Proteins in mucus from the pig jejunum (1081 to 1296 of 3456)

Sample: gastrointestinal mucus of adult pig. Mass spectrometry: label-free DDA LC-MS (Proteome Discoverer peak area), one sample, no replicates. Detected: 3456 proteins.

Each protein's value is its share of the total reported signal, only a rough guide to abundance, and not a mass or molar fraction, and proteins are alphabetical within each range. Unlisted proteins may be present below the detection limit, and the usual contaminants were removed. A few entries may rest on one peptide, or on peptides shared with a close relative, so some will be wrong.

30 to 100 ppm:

| gene name | accession | name |
| --- | --- | --- |
| A0A075B7I5 | A0A075B7I5 | Ig-like domain-containing protein |
| A0A5G2RHK0 | A0A5G2RHK0 | B30.2/SPRY domain-containing protein |
| AAMP | F1SRY9 | Angio associated migratory cell protein |
| ABCB10 | F1RG41 | ATP binding cassette subfamily B member 10 |
| ACAA2 | D0G0B3 | 3-ketoacyl-CoA thiolase, mitochondrial |
| ACADM | A0A5G2RC01 | Medium-chain-specific acyl-CoA dehydrogenase, mitochondrial |
| ACADVL | F1ST43 | Acyl-CoA dehydrogenase very long chain |
| ACOT7 | A0A287A7V2 | Acyl-CoA thioesterase 7 |
| ACP2 | A0A287A023 | Uncharacterized protein |
| ADAM10 | F1RZH3 | Disintegrin and metalloproteinase domain-containing protein 10 |
| AGPAT2 | B3VN02 | 1-acyl-sn-glycerol-3-phosphate acyltransferase |
| AGPS | A0A5G2RN87 | Alkylglycerone phosphate synthase |
| AHCYL2 | A0A286ZSJ9 | Adenosylhomocysteinase like 2 |
| AHSG | F1SFI7 | Alpha-2-HS-glycoprotein |
| ALDH1A2 | A0A5G2R5I9 | Aldehyde dehydrogenase 1 family member A2 |
| AMT | A0A5G2QDT1 | Aminomethyltransferase |
| ANO6 | A0A287A905 | Anoctamin |
| ANP32A | F1SIV3 | Acidic leucine-rich nuclear phosphoprotein 32 family member A |
| AP2M1 | I3LL07 | AP-2 complex subunit mu |
| API5 | A0A480UJU4 | Apoptosis inhibitor 5 |
| ARL8B | A0A287B0I4 | ADP ribosylation factor like GTPase 8B |
| ARPC5L | A0A5K1VDW0 | Uncharacterized protein |
| ATP6V1H | I3LQB3 | V-type proton ATPase subunit H |
| BCLAF1 | A0A287BE21 | BCL2 associated transcription factor 1 |
| BTF3 | F2Z5H8 | Transcription factor BTF3 |
| C11orf54 | A0A5G2QG24 | Chromosome 11 open reading frame 54 |
| C15orf48 | F1SN46 | Chromosome 15 open reading frame 48 |
| CENPV | F1SDE3 | Centromere protein V |
| CGN | F1ST04 | Uncharacterized protein |
| CHCHD3 | A0A5G2RD05 | Coiled-coil-helix-coiled-coil-helix domain containing 3 |
| CIB1 | F1SJX5 | Calcium and integrin binding 1 |
| CLTB | A0A287BG47 | Clathrin light chain |
| CNN2 | A0A5G2RBX4 | Calponin-2 |
| CNPY2 | F1SLY7 | Saposin B-type domain-containing protein |
| COL18A1 | A0A5G2R4W0 | Collagen type XVIII alpha 1 chain |
| COPS3 | A0A286ZM16 | COP9 signalosome subunit 3 |
| COQ9 | A0A5G2QS58 | Coenzyme Q9 |
| COX7A2 | A0A5G2QRT4 | Uncharacterized protein |
| CPNE8 | I3LB11 | Copine-8 |
| CSNK2B | P67872 | Casein kinase II subunit beta |
| CTTN | A0A287BKR0 | Cortactin |
| CXADR | A0A286ZRH9 | Uncharacterized protein |
| CYB5A | A0A5G2RAT8 | Cytochrome b5 |
| CYB5R3 | P83686 | NADH-cytochrome b5 reductase 3 |
| CYCS | P62895 | Cytochrome c |
| DAD1 | Q29036 | Dolichyl-diphosphooligosaccharide--protein glycosyltransferase subunit DAD1 |
| DCPS | Q8MIZ3 | m7GpppX diphosphatase |
| DCTN3 | A0A5G2RCY9 | Dynactin subunit 3 |
| DDAH1 | A0A287B1T7 | Dimethylarginine dimethylaminohydrolase 1 |
| DDX21 | F1SUG7 | DEAD (Asp-Glu-Ala-Asp) box helicase 21 |
| DDX6 | F1SAJ5 | DEAD (Asp-Glu-Ala-Asp) box helicase 6 |
| DEK | F1RUH5 | DEK proto-oncogene |
| DHFR | P00377 | Dihydrofolate reductase |
| DHRS4 | Q8WNV7 | Dehydrogenase/reductase SDR family member 4 |
| DIAPH1 | A0A5G2QRI9 | Diaphanous related formin 1 |
| DLD | A0A5G2QGG6 | Dihydrolipoyl dehydrogenase, mitochondrial |
| DNAJC8 | A0A286ZJL8 | DnaJ heat shock protein family (Hsp40) member C8 |
| DNM3 | A0A5G2QY46 | Dynamin 3 |
| DYNC1LI1 | A0A287AIW3 | Dynein light intermediate chain |
| EIF2S1 | A0A287A096 | Eukaryotic translation initiation factor 2 subunit 1 |
| EIF4B | A0A287AT83 | Eukaryotic translation initiation factor 4B |
| EIF5A | A0A286ZUV8 | Uncharacterized protein |
| EMC1 | A0A5G2QQ04 | ER membrane protein complex subunit 1 |
| ERAP2 | A0A5G2RDD5 | Endoplasmic reticulum aminopeptidase 2 |
| ERO1A | B6CVD7 | ERO1-like protein alpha |
| FAM120A | F1SUD6 | Family with sequence similarity 120A |
| FAM49B | A0A287ARP6 | Uncharacterized protein |
| FN1 | A0A286ZY95 | Fibronectin 1 |
| FUS | K7GSY7 | FUS RNA binding protein |
| G3BP1 | A0A287AAD3 | G3BP stress granule assembly factor 1 |
| GGA1 | I3L8E1 | Golgi associated, gamma adaptin ear containing, ARF binding protein 1 |
| GLS | F1SN47 | Glutaminase |
| GMPR | A0A5G2R384 | Uncharacterized protein |
| GMPS | A0A5G2QZV0 | Guanine monophosphate synthase |
| GRB2 | B6E241 | Growth factor receptor bound protein 2 |
| GSTK1 | F1SRV4 | Glutathione S-transferase kappa |
| GTPBP1 | F1SNX7 | GTP binding protein 1 |
| HARS | F1RGD9 | Histidyl-tRNA synthetase |
| HDAC2 | A0A5G2QGU2 | Histone deacetylase 2 |
| HDGF | A0A5G2QHZ3 | Heparin binding growth factor |
| HMGB1 | A0A287BFU3 | High mobility group protein B1 |
| HMOX2 | A0A5G2RB64 | Heme oxygenase 2 |
| HSD17B2 | A0A287BB42 | Estradiol 17-beta-dehydrogenase 2 |
| I3LFU3 | I3LFU3 | RING-type domain-containing protein |
| IMMT | A0A5G2QM23 | Inner membrane mitochondrial protein |
| ISOC1 | F1RKJ9 | Isochorismatase domain containing 1 |
| ITGA6 | K7GT68 | Integrin subunit alpha 6 |
| ITGB1 | Q9GLP0 | Integrin beta-1 |
| KHSRP | A0A286ZY30 | KH-type splicing regulatory protein |
| KRAS | A0A287B854 | GTPase KRas isoform X2 |
| LAMP1 | F1RN44 | Uncharacterized protein |
| LBR | M3VH35 | Lamin-B receptor |
| LDHD | F1S451 | Lactate dehydrogenase D |
| LMAN2 | F1S3D5 | Lectin, mannose binding 2 |
| LOC100153139 | A0A287ARX3 | HLA class II histocompatibility antigen, DRB1-4 beta chain isoform X2 |
| LOC100153359 | A0A5G2QUH8 | Multidrug resistance-associated protein 4 |
| LOC100155534 | F1RKZ7 | Stromal cell derived factor 2 like 1 |
| LOC100513346 | A0A5G2RCN1 | Coronin |
| LOC100513868 | K7N7E2 | Uncharacterized protein |
| LOC100522130 | A0A5G2R332 | Fumarylacetoacetase-like C-terminal domain-containing protein |
| LOC106504368 | A0A5G2R9E1 | B30.2/SPRY domain-containing protein |
| LOC106507519 | F1SQ30 | Killer cell lectin-like receptor 8 isoform X1 |
| LOC110259263 | A0A287AEW5 | C-type lectin domain-containing protein |
| LPCAT1 | F1S029 | Lysophosphatidylcholine acyltransferase 1 |
| MAN2A1 | F1RM55 | Alpha-mannosidase |
| MARK2 | A0A287ACD4 | Non-specific serine/threonine protein kinase |
| MAT2A | I3LJR6 | S-adenosylmethionine synthase |
| MCCC1 | A0A287BB12 | DCN1-like protein |
| MEP1B | F1SAL4 | Meprin A subunit |
| MGST1 | P79382 | Microsomal glutathione S-transferase 1 |
| MICAL1 | A0A287BHJ8 | F-actin-monooxygenase MICAL1 isoform 1 |
| MICU2 | I3LNC2 | Mitochondrial calcium uptake 2 |
| MINK1 | A0A5G2R8D0 | Misshapen like kinase 1 |
| MOB1A | A0A287AXK4 | MOB kinase activator 1A |
| MRPL12 | A0A287ARV8 | Mitochondrial ribosomal protein L12 |
| MRPS12 | A0A287BL95 | 28S ribosomal protein S12, mitochondrial |
| MRPS36 | A0A287B719 | 28S ribosomal protein S36, mitochondrial |
| MT-CO3 | Q35916 | Cytochrome c oxidase subunit 3 |
| MT-ND2 | O79875 | NADH-ubiquinone oxidoreductase chain 2 |
| MTX1 | Q27HK4 | Metaxin-1 |
| MYO5B | F1RPQ8 | Uncharacterized protein |
| MYO6 | A0A5G2QMG4 | Unconventional myosin-VI |
| NADSYN1 | F1RY91 | Glutamine-dependent NAD(+) synthetase |
| NAPA | F1RLB5 | NSF attachment protein alpha |
| NAXD | A0A480VIL3 | ATP-dependent (S)-NAD(P)H-hydrate dehydratase |
| NDUFV3 | A0A287BEK4 | Uncharacterized protein |
| NFKB1 | A0A287AVR3 | Uncharacterized protein |
| NIPSNAP3A | A0A287AYP1 | Nipsnap homolog 3A |
| NRAS | Q2MJK3 | GTPase NRas |
| NUCB2 | A0A5G2RI19 | Uncharacterized protein |
| OAS1 | Q29599 | 2'-5'-oligoadenylate synthase 1 |
| PARP1 | I3LDH3 | Poly [ADP-ribose] polymerase |
| PCYOX1 | A0A5G2R787 | Prenylcysteine oxidase 1 |
| PDCD10 | F2Z5R5 | Programmed cell death 10 |
| PDCD6 | A0A5G2R8F7 | Programmed cell death 6 |
| PDLIM5 | A0A287A1G4 | PDZ and LIM domain 5 |
| PLAA | A0A287AFA4 | Phospholipase A2 activating protein |
| PNPO | A0A5G2Q828 | Pyridoxamine 5'-phosphate oxidase |
| PPP1R18 | Q767M0 | Phostensin |
| PPP1R1B | F1RWM4 | Protein phosphatase 1 regulatory subunit 1B |
| PPP2R5D | A0A287BGB1 | Protein phosphatase 2 regulatory subunit B'delta |
| PRKAR2A | A0A287AEK2 | cAMP-dependent protein kinase type II-alpha regulatory subunit |
| PSMA1 | F2Z5L7 | Proteasome subunit alpha type |
| PSMB3 | A0A5G2R3I7 | Uncharacterized protein |
| PSMC3 | A0A5G2Q9I2 | Proteasome 26S subunit, ATPase 3 |
| PSMC5 | A0A287AVG1 | 26S proteasome regulatory subunit 8 |
| PSMD10 | A0A287BTN9 | Proteasome 26S subunit, non-ATPase 10 |
| PSMD12 | A0A480SMR6 | 26S proteasome non-ATPase regulatory subunit 12 |
| PSMD13 | F1RGC9 | Proteasome 26S subunit, non-ATPase 13 |
| PSMD7 | A0A287AEH0 | Proteasome 26S subunit, non-ATPase 7 |
| PTGES3 | A0A5G2QTM2 | Prostaglandin E synthase 3 |
| PTGR1 | A0A287A5G5 | Prostaglandin reductase 1 |
| PUF60 | A0A287BBR9 | Poly(U) binding splicing factor 60 |
| PURB | A0A287A4H2 | Purine rich element binding protein B |
| PYGB | A0A5G2QYQ7 | Glycogen phosphorylase B |
| RAE1 | A5GFN6 | mRNA export factor |
| RANBP1 | A0A287BA60 | RAN binding protein 1 |
| RBM14 | A0A287B401 | RNA binding motif protein 14 |
| RBM25 | I3LLA0 | RNA binding motif protein 25 |
| RDH11 | F1SA24 | Uncharacterized protein |
| REG4 | A0A286ZXF6 | Uncharacterized protein |
| RIDA | A0A286ZNH3 | 2-iminobutanoate/2-iminopropanoate deaminase |
| RPL24 | A0A5G2QF82 | Ribosomal protein L24 |
| RPS12 | P46405 | Small ribosomal subunit protein eS12 |
| RRAGC | A0A5G2Q9H8 | Ras related GTP binding C |
| RTCB | F2Z5V0 | tRNA-splicing ligase RtcB homolog |
| SAFB | A0A5G2R206 | Scaffold attachment factor B |
| SAP18 | A0A480ULF1 | Histone deacetylase complex subunit SAP18 |
| SCAMP2 | A0A287A4D2 | Secretory carrier-associated membrane protein |
| SCARB2 | A0A5G2QG17 | Scavenger receptor class B member 2 |
| SDCBP2 | A0A5G2QRN9 | Syndecan binding protein 2 |
| SELENOF | A1Z623 | Selenoprotein F |
| SEPHS2 | A1YIZ1 | Selenide, water dikinase 2 |
| SEPTIN8 | F1RJU9 | Septin 8 |
| SF3B1 | F1SMZ9 | Splicing factor 3b subunit 1 |
| SGPL1 | A0A5G2RB20 | Sphingosine-1-phosphate lyase 1 |
| SHMT1 | A0A287AIN1 | Serine hydroxymethyltransferase 1 |
| SHMT2 | A0A5G2R9A2 | Serine hydroxymethyltransferase 2 |
| SLC25A10 | A0A287ASR0 | Uncharacterized protein |
| SMC3 | F2Z5G2 | Structural maintenance of chromosomes protein |
| SMPD2 | F1RSY4 | Sphingomyelin phosphodiesterase 2 |
| SNRPA | Q06AA4 | U1 small nuclear ribonucleoprotein A |
| SNRPE | A0A286ZJ31 | Small nuclear ribonucleoprotein E |
| SNX5 | A0A287A6M6 | PX domain-containing protein |
| SPR | A0A286ZKH3 | Sepiapterin reductase |
| SPTLC1 | A0A5G2RJ17 | Serine palmitoyltransferase long chain base subunit 1 |
| SPTLC2 | F1SE08 | Serine palmitoyltransferase long chain base subunit 2 |
| SRP54 | F2Z5M9 | Signal recognition particle 54 kDa protein |
| SRPK1 | A0A286ZWV2 | SRSF protein kinase 1 |
| STK10 | A0A5G2Q7M0 | Serine/threonine kinase 10 |
| STK24 | A0A287B723 | Serine/threonine kinase 24 |
| STK4 | A0A5G2QYL8 | Serine/threonine kinase 4 |
| STT3B | F1RRF2 | STT3 oligosaccharyltransferase complex catalytic subunit B |
| SUCLA2 | F1RK10 | Succinate--CoA ligase |
| SURF1 | A0A287B4H7 | SURF1-like protein |
| TAF15 | A0A5G2RGR9 | Uncharacterized protein |
| TAX1BP3 | F2Z516 | Tax1-binding protein 3 |
| TIPRL | A0A5G2R902 | TOR signaling pathway regulator |
| TMEM236 | F1RWA5 | Transmembrane protein 236 |
| TOMM70 | A0A480UKD4 | Mitochondrial import receptor subunit TOM70 |
| TOP2B | A0A5G2R5Z1 | Uncharacterized protein |
| TPM2 | A0A287AD38 | Uncharacterized protein |
| TPM4 | P67937 | Tropomyosin alpha-4 chain |
| TPR | F1S300 | Translocated promoter region, nuclear basket protein |
| TRA2B | A0A5G2QFH4 | Transformer 2 beta homolog |
| TRIM25 | K7GR70 | Tripartite motif containing 25 |
| TTC38 | A0A287AH70 | Tetratricopeptide repeat domain 38 |
| TXN | P82460 | Thioredoxin |
| TXNL1 | A0A287AVP4 | Thioredoxin like 1 |
| UBA6 | F1RVE8 | Ubiquitin like modifier activating enzyme 6 |
| UBE2D3 | F1S105 | Ubiquitin-conjugating enzyme E2 D3 isoform 1 |
| UBQLN2 | A0A286ZWA5 | Ubiquilin 2 |
| USP14 | A0A5G2R2E3 | Ubiquitin specific peptidase 14 |
| VCL | P26234 | Vinculin |
| WDR55 | F1RGE2 | WD repeat-containing protein 55 |
| XPO5 | F1RRJ4 | Exportin 5 |